**Phosphorylation sites in mouse NIH3T3 fibroblasts transformed by Erk1 R84H, day 3 versus day 1 after plating (1 to 214 of 1285)**

NIH3T3 fibroblasts transformed by the intrinsically active human Erk1 R84H mutant were thawed and harvested 1 or 3 days after plating. In these cells, phosphorylation of both the mutant and endogenous Erk is reported to be transiently detectable soon after plating and then strongly suppressed by negative feedback. Phosphopeptides were enriched on IMAC before label-free mass spectrometry.

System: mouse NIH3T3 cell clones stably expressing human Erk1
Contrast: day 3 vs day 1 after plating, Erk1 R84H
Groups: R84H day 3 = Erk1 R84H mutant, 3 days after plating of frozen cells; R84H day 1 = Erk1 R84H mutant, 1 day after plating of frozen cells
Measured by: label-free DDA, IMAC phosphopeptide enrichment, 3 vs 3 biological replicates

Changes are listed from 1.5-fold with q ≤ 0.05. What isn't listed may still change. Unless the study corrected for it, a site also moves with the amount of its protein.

Of 7183 phosphorylation sites compared, 365 were higher and 920 lower in “R84H day 3” than in “R84H day 1”.

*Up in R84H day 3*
Vcan S2582, Versican core protein [Q62059] [48×]
Ncl S40, Nucleolin [P09405] [34×]
Ncl S41, Nucleolin [P09405] [29×]
Msh6 S252, DNA mismatch repair protein Msh6 [P54276] [13×]
Prpf40a S934, Pre-mRNA-processing factor 40 homolog A [Q9R1C7] [11×]
Hirip3 S205, HIRA-interacting protein 3 [Q8BLH7] [9.4×]
Vcan S2589, Versican core protein [Q62059] [9.1×]
Srrm2 S1418, Serine/arginine repetitive matrix protein 2 [Q8BTI8] [8.9×]
Esf1 S651, ESF1 homolog [Q3V1V3] [8.9×]
Srrm2 S1556, Serine/arginine repetitive matrix protein 2 [Q8BTI8] [8.8×]
Hirip3 S208, HIRA-interacting protein 3 [Q8BLH7] [8.8×]
Srrm2 S1537, Serine/arginine repetitive matrix protein 2 [Q8BTI8] [8.3×]
Msh6 S261, DNA mismatch repair protein Msh6 [P54276] [8.2×]
Ppp1r7 S27, Protein phosphatase 1 regulatory subunit 7 [Q3UM45] [7.8×]
Paf1 S466, RNA polymerase II-associated factor 1 homolog [Q8K2T8] [7.8×]
Parn S573, Poly(A)-specific ribonuclease PARN [Q8VDG3] [7.6×]
Nop58 S304, Nucleolar protein 58 [Q6DFW4] [7.4×]
Fnbp1l S501, Formin-binding protein 1-like [Q8K012] [7.4×]
Rsrc2 S163, Arginine/serine-rich coiled-coil protein 2 [A2RTL5] [7.4×]
Fn1 S285, Fibronectin [P11276] [7×]
Otud5 S165, OTU domain-containing protein 5 [Q3U2S4] [6.6×]
Rpl19 S189, Large ribosomal subunit protein eL19 [P84099] [6.4×]
Bclaf1 S196, Bcl-2-associated transcription factor 1 [Q8K019] [6.2×]
Srrm2 S1685, Serine/arginine repetitive matrix protein 2 [Q8BTI8] [6.2×]
Sun2 S281, SUN domain-containing protein 2 [Q8BJS4] [6.1×]
Cybc1 S178, Cytochrome b-245 chaperone 1 [Q3TYS2] [6×]
Tcf20 T1792, Transcription factor 20 [Q9EPQ8] [6×]
Aldoa S46, Fructose-bisphosphate aldolase A [P05064] [5.9×]
Rplp1 S104, Large ribosomal subunit protein P1 [P47955] [5.9×]
Prrc2c T1238, Protein PRRC2C [Q3TLH4] [5.9×]
Srrm2 S344, Serine/arginine repetitive matrix protein 2 [Q8BTI8] [5.9×]
Cdk12 S302, Cyclin-dependent kinase 12 [Q14AX6] [5.9×]
Ppm1g S524, Protein phosphatase 1G [Q61074] [5.8×]
Lrch1 S522, Leucine-rich repeat and calponin homology domain-containing protein 1 [P62046] [5.6×]
Iws1 S198, Protein IWS1 homolog [Q8C1D8] [5.6×]
Nop56 S314, Nucleolar protein 56 [Q9D6Z1] [5.6×]
Son S1977, Protein SON [Q9QX47] [5.5×]
Srrm2 S1849, Serine/arginine repetitive matrix protein 2 [Q8BTI8] [5.5×]
Usp34 S3396, Ubiquitin carboxyl-terminal hydrolase 34 [Q6ZQ93] [5.5×]
Smad2 T8, Mothers against decapentaplegic homolog 2 [Q62432] [5.5×]
Tmpo S158, Lamina-associated polypeptide 2, isoforms alpha/zeta [Q61033] [5.4×]
Acaca S79, Acetyl-CoA carboxylase 1 [Q5SWU9] [5.3×]
Thrap3 S55, Thyroid hormone receptor-associated protein 3 [Q569Z6] [5.2×]
Ccdc92 S194, Coiled-coil domain-containing protein 92 [Q8VDN4] [5.2×]
Rpl13 S77, Large ribosomal subunit protein eL13 [P47963] [5.1×]
Gatad2b S123, Transcriptional repressor p66-beta [Q8VHR5] [5.1×]
Leo1 S14, RNA polymerase-associated protein LEO1 [Q5XJE5] [5×]
Prrc2c T1240, Protein PRRC2C [Q3TLH4] [5×]
Pdzd8 S968, PDZ domain-containing protein 8 [B9EJ80] [4.9×]
Klf13 S288, Krueppel-like factor 13 [Q9JJZ6] [4.9×]
Qars1 S70, Glutamine--tRNA ligase [Q8BML9] [4.9×]
Tmsb10 T23, Thymosin beta-10 [Q6ZWY8] [4.8×]
Pdcl3 S65, Phosducin-like protein 3 [Q8BVF2] [4.8×]
Eif3b S40, Eukaryotic translation initiation factor 3 subunit B [Q8JZQ9] [4.8×]
Son S1973, Protein SON [Q9QX47] [4.6×]
Akt1s1 S203, Proline-rich AKT1 substrate 1 [Q9D1F4] [4.6×]
Gapdh S264, Glyceraldehyde-3-phosphate dehydrogenase [P16858] [4.5×]
Srrm2 S1668, Serine/arginine repetitive matrix protein 2 [Q8BTI8] [4.5×]
Leo1 S280, RNA polymerase-associated protein LEO1 [Q5XJE5] [4.4×]
Chd4 S78, Chromodomain-helicase-DNA-binding protein 4 [Q6PDQ2] [4.4×]
Cmtr1 S52, Cap-specific mRNA (nucleoside-2'-O-)-methyltransferase 1 [Q9DBC3] [4.3×]
Pdzd8 S973, PDZ domain-containing protein 8 [B9EJ80] [4.3×]
Ppp1r11 S82, E3 ubiquitin-protein ligase PPP1R11 [Q8K1L5] [4.2×]
Srrm1 S795, Serine/arginine repetitive matrix protein 1 [Q52KI8] [4.2×]
Spp1 S290, Osteopontin [P10923] [4.2×]
Nucks1 S61, Nuclear ubiquitous casein and cyclin-dependent kinase substrate 1 [Q80XU3] [4.2×]
Gpatch8 S985, G patch domain-containing protein 8 [A2A6A1] [4.2×]
Srrm1 S838, Serine/arginine repetitive matrix protein 1 [Q52KI8] [4.1×]
Paxbp1 S559 and/or S560, PAX3- and PAX7-binding protein 1 [P58501] [4×]
Akap12 S270, A-kinase anchor protein 12 [Q9WTQ5] [4×]
Srrm2 S1495, Serine/arginine repetitive matrix protein 2 [Q8BTI8] [4×]
Ctnna1 S690, Catenin alpha-1 [P26231] [4×]
Zc3h13 S265, Zinc finger CCCH domain-containing protein 13 [E9Q784] [4×]
Kdm2a S422, Lysine-specific demethylase 2A [P59997] [3.9×]
Eftud2 S19, 116 kDa U5 small nuclear ribonucleoprotein component [O08810] [3.9×]
Parg S297, Poly(ADP-ribose) glycohydrolase [O88622] [3.9×]
Ccdc88a S1704, Girdin [Q5SNZ0] [3.9×]
Mdc1 T444, Mediator of DNA damage checkpoint protein 1 [Q5PSV9] [3.9×]
Gatad2b T121, Transcriptional repressor p66-beta [Q8VHR5] [3.9×]
Npm3 S147, Nucleoplasmin-3 [Q9CPP0] [3.9×]
Leo1 S278, RNA polymerase-associated protein LEO1 [Q5XJE5] [3.9×]
Pfas T619, Phosphoribosylformylglycinamidine synthase [Q5SUR0] [3.8×]
Nfix S288, Nuclear factor 1 X-type [P70257] [3.8×]
Npm3 S155, Nucleoplasmin-3 [Q9CPP0] [3.8×]
Stx6 S2, Syntaxin-6 [Q9JKK1] [3.8×]
Camk2d S280, Calcium/calmodulin-dependent protein kinase type II subunit delta [Q6PHZ2] [3.8×]
Hirip3 T135, HIRA-interacting protein 3 [Q8BLH7] [3.7×]
Atn1 S77, Atrophin-1 [O35126] [3.7×]
Hirip3 S396, HIRA-interacting protein 3 [Q8BLH7] [3.7×]
Zc3h13 T263, Zinc finger CCCH domain-containing protein 13 [E9Q784] [3.7×]
Rbm10 S738, RNA-binding protein 10 [Q99KG3] [3.7×]
Srrm2 S1825, Serine/arginine repetitive matrix protein 2 [Q8BTI8] [3.7×]
Smarca4 S613, SWI/SNF-related matrix-associated actin-dependent regulator of chromatin subfamily A member 4 [Q3TKT4] [3.7×]
Dap S51, Death-associated protein 1 [Q91XC8] [3.7×]
Rbm39 S334, RNA-binding protein 39 [Q8VH51] [3.6×]
Prrc2c S1222, Protein PRRC2C [Q3TLH4] [3.6×]
Eif3b S143, Eukaryotic translation initiation factor 3 subunit B [Q8JZQ9] [3.6×]
Htatsf1 S528, 17S U2 SnRNP complex component HTATSF1 [Q8BGC0] [3.6×]
Klf13 S284, Krueppel-like factor 13 [Q9JJZ6] [3.6×]
Inf2 S1212, Inverted formin-2 [Q0GNC1] [3.6×]
Tns2 S455, Tensin-2 [Q8CGB6] [3.6×]
Npm3 S151, Nucleoplasmin-3 [Q9CPP0] [3.5×]
Bcl9l S116, B-cell CLL/lymphoma 9-like protein [Q67FY2] [3.5×]
Tjp1 S300, Tight junction protein 1 [P39447] [3.5×]
Eef2k T347, Eukaryotic elongation factor 2 kinase [O08796] [3.5×]
Srrm2 S1687, Serine/arginine repetitive matrix protein 2 [Q8BTI8] [3.5×]
Tuba1a S48, Tubulin alpha-1A chain [P68369] [3.5×]

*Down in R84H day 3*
Anln S637, Anillin [Q8K298] [26×]
Mybbp1a S1318, Myb-binding protein 1A [Q7TPV4] [22×]
Srrm2 S984, Serine/arginine repetitive matrix protein 2 [Q8BTI8] [21×]
Bclaf1 S420, Bcl-2-associated transcription factor 1 [Q8K019] [18×]
Pdlim1 S130, PDZ and LIM domain protein 1 [O70400] [16×]
Smtn S304, Smoothelin [Q921U8] [16×]
Rbl1 T369, Retinoblastoma-like protein 1 [Q64701] [16×]
Alkbh3 S28, Alpha-ketoglutarate-dependent dioxygenase alkB homolog 3 [Q8K1E6] [15×]
Ncl T121, Nucleolin [P09405] [15×]
Rbl1 S1036, Retinoblastoma-like protein 1 [Q64701] [15×]
Erc1 S21, ELKS/Rab6-interacting/CAST family member 1 [Q99MI1] [14×]
Incenp S284, Inner centromere protein [Q9WU62] [14×]
Pabir1 S59, P2R1A-PPP2R2A-interacting phosphatase regulator 1 [Q9DB52] [14×]
Smap S15, Small acidic protein [Q9R0P4] [14×]
Phldb1 S382, Pleckstrin homology-like domain family B member 1 [Q6PDH0] [13×]
Rbl1 T385, Retinoblastoma-like protein 1 [Q64701] [13×]
Ptpn21 S822, Tyrosine-protein phosphatase non-receptor type 21 [Q62136] [13×]
Prrc2c S1516, Protein PRRC2C [Q3TLH4] [13×]
Phldb1 S445, Pleckstrin homology-like domain family B member 1 [Q6PDH0] [13×]
Phlda3 S117, Pleckstrin homology-like domain family A member 3 [Q9WV95] [13×]
Akt1s1 S184, Proline-rich AKT1 substrate 1 [Q9D1F4] [13×]
Tcof1 T324, Treacle protein [O08784] [12×]
Mta1 T564, Metastasis-associated protein MTA1 [Q8K4B0] [12×]
Cfdp1 S246, Craniofacial development protein 1 [O88271] [12×]
Srpk1 S311, SRSF protein kinase 1 [O70551] [12×]
Clasp2 S465, CLIP-associating protein 2 [Q8BRT1] [12×]
Phldb1 S585, Pleckstrin homology-like domain family B member 1 [Q6PDH0] [12×]
Phactr4 S582, Phosphatase and actin regulator 4 [Q501J7] [12×]
Cobll1 S384, Cordon-bleu protein-like 1 [Q3UMF0] [12×]
Ptpn21 S577, Tyrosine-protein phosphatase non-receptor type 21 [Q62136] [11×]
Cdc20 T70, Cell division cycle protein 20 homolog [Q9JJ66] [11×]
Phldb1 S565, Pleckstrin homology-like domain family B member 1 [Q6PDH0] [11×]
Cobll1 S794, Cordon-bleu protein-like 1 [Q3UMF0] [11×]
Erc1 S17, ELKS/Rab6-interacting/CAST family member 1 [Q99MI1] [11×]
Sun2 S83, SUN domain-containing protein 2 [Q8BJS4] [11×]
Dennd4c S1043, DENN domain-containing protein 4C [A6H8H2] [11×]
Sptbn1 T2327, Spectrin beta chain, non-erythrocytic 1 [Q62261] [11×]
Prrc2b S415, Protein PRRC2B [Q7TPM1] [11×]
Rbl1 S640, Retinoblastoma-like protein 1 [Q64701] [11×]
Epb41l2 S630, Band 4.1-like protein 2 [O70318] [11×]
Cobll1 S359, Cordon-bleu protein-like 1 [Q3UMF0] [11×]
Epb41l1 S510, Band 4.1-like protein 1 [Q9Z2H5] [11×]
Wee1 T190, Wee1-like protein kinase [P47810] [10×]
Edc3 S161, Enhancer of mRNA-decapping protein 3 [Q8K2D3] [10×]
Sptbn1 S2357, Spectrin beta chain, non-erythrocytic 1 [Q62261] [10×]
Irs1 S1097, Insulin receptor substrate 1 [P35569] [10×]
Rb1 S788, Retinoblastoma-associated protein [P13405] [10×]
Rin1 S280, Ras and Rab interactor 1 [Q921Q7] [10×]
Dock7 S1305, Dedicator of cytokinesis protein 7 [Q8R1A4] [9.8×]
Stim1 S575, Stromal interaction molecule 1 [P70302] [9.7×]
Agfg1 T177, Arf-GAP domain and FG repeat-containing protein 1 [Q8K2K6] [9.6×]
Dgkd S44, Diacylglycerol kinase delta [E9PUQ8] [9.5×]
Fez1 S298, Fasciculation and elongation protein zeta-1 [Q8K0X8] [9.4×]
Ap1m1 T152, AP-1 complex subunit mu-1 [P35585] [9.3×]
Anln S96, Anillin [Q8K298] [9.3×]
Cep170 S1155, Centrosomal protein of 170 kDa [Q6A065] [9.1×]
Maco1 S331, Macoilin [Q7TQE6] [9×]
Prr11 S315, Proline-rich protein 11 [Q8BHE0] [9×]
Micall1 S496, MICAL-like protein 1 [Q8BGT6] [8.9×]
Akt1s1 T247, Proline-rich AKT1 substrate 1 [Q9D1F4] [8.9×]
Lrrc8c T198, Volume-regulated anion channel subunit LRRC8C [Q8R502] [8.9×]
Cdca8 S175, Borealin [Q8BHX3] [8.9×]
Farp1 S373, FERM, ARHGEF and pleckstrin domain-containing protein 1 [F8VPU2] [8.8×]
Itprid2 S326, Protein ITPRID2 [Q922B9] [8.8×]
Mrgbp S195, MRG/MORF4L-binding protein [Q9DAT2] [8.8×]
Afdn T1330, Afadin [Q9QZQ1] [8.7×]
Myo9a S1259, Unconventional myosin-IXa [Q8C170] [8.6×]
Nme2 S120, Nucleoside diphosphate kinase B [Q01768] [8.6×]
Adhfe1 S94 and/or S96, Hydroxyacid-oxoacid transhydrogenase, mitochondrial [Q8R0N6] [8.6×]
Pak1 S204, Serine/threonine-protein kinase PAK 1 [O88643] [8.5×]
Rtn4 T98, Reticulon-4 [Q99P72] [8.5×]
Jun S63, Transcription factor Jun [P05627] [8.5×]
Cast S11, Calpastatin [P51125] [8.5×]
Khdrbs1 S35, KH domain-containing, RNA-binding, signal transduction-associated protein 1 [Q60749] [8.4×]
Trpm7 S1403, Transient receptor potential cation channel subfamily M member 7 [Q923J1] [8.4×]
Chtf18 S91, Chromosome transmission fidelity protein 18 homolog [Q8BIW9] [8.4×]
Srrm2 S2224, Serine/arginine repetitive matrix protein 2 [Q8BTI8] [8.3×]
Tsc2 S981, Tuberin [Q61037] [8.3×]
Epn2 S5, Epsin-2 [Q8CHU3] [8.3×]
Hmga1 S36, High mobility group protein HMG-I/HMG-Y [P17095] [8.2×]
Mark2 S453, Serine/threonine-protein kinase MARK2 [Q05512] [8.2×]
Afdn S1795, Afadin [Q9QZQ1] [8.1×]
Ptpn13 S1954, Tyrosine-protein phosphatase non-receptor type 13 [Q64512] [8×]
Rsl1d1 T399, Ribosomal L1 domain-containing protein 1 [Q8BVY0] [8×]
Map4k4 S556, Mitogen-activated protein kinase kinase kinase kinase 4 [P97820] [8×]
Afdn S216, Afadin [Q9QZQ1] [7.9×]
Clasp1 S594, CLIP-associating protein 1 [Q80TV8] [7.8×]
Phldb2 S411, Pleckstrin homology-like domain family B member 2 [Q8K1N2] [7.7×]
Raver1 S576, Ribonucleoprotein PTB-binding 1 [Q9CW46] [7.7×]
Specc1 S111, Cytospin-B [Q5SXY1] [7.6×]
Mybbp1a T1256, Myb-binding protein 1A [Q7TPV4] [7.6×]
Pabir1 S73, P2R1A-PPP2R2A-interacting phosphatase regulator 1 [Q9DB52] [7.6×]
Nav1 S455, Neuron navigator 1 [Q8CH77] [7.5×]
Abi1 S222, Abl interactor 1 [Q8CBW3] [7.5×]
Rtkn S220, Rhotekin [Q8C6B2] [7.5×]
Klc4 S590, Kinesin light chain 4 [Q9DBS5] [7.5×]
Phldb1 S580, Pleckstrin homology-like domain family B member 1 [Q6PDH0] [7.5×]
Hnrnpk S284, Heterogeneous nuclear ribonucleoprotein K [P61979] [7.4×]
Rtkn S520, Rhotekin [Q8C6B2] [7.4×]
Bcar3 S370, Breast cancer anti-estrogen resistance protein 3 homolog [Q9QZK2] [7.4×]
Abl2 S621, Tyrosine-protein kinase ABL2 [Q4JIM5] [7.4×]
Micall2 S655, MICAL-like protein 2 [Q3TN34] [7.3×]
Npm1 S139, Nucleophosmin [Q61937] [7.3×]
Champ1 S532, Chromosome alignment-maintaining phosphoprotein 1 [Q8K327] [7.3×]
Rrbp1 S135, Ribosome-binding protein 1 [Q99PL5] [7.2×]
Tpx2 S486, Targeting protein for Xklp2 [A2APB8] [7.2×]
Ube2j1 S251, Ubiquitin-conjugating enzyme E2 J1 [Q9JJZ4] [7.2×]

Cell-cycle phosphorylation falls sharply at day 3. Examples are Rbl1 (p107) T369, T385 and S1036, Incenp S284, anillin S637 and Mybbp1a S1318. Higher sites include two on versican and clusters on nucleolin S40/S41, Srrm2 and Msh6. The mutant lines were derived from transformed foci, so some of the differences may be clone-specific.